**SSR1 Translocon-associated protein subunit alpha, Canis lupus**

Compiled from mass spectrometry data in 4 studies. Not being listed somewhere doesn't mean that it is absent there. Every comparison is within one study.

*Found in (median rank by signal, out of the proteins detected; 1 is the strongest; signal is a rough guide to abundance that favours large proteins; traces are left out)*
endothelial colony-forming cells: #550 of 7200 (1 study)
MDCK cells (Canis lupus familiaris with Influenza A virus): #410 of 1300 (1 study)
SI-6 cells (Canis lupus familiaris with Influenza A virus): #470 of 1300 (1 study)
MDCK cells: #500 of 740 (1 study)

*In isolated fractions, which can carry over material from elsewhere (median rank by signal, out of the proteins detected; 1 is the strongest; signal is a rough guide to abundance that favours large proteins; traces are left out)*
ileum, mucus: #390 of 3100 (1 study)
jejunum, mucus: #480 of 3500 (1 study)
cecum, mucus: #440 of 2700 (1 study)
distal colon, mucus: #570 of 3600 (1 study)
proximal colon, mucus: #550 of 3200 (1 study)
duodenum, mucus: #600 of 3300 (1 study)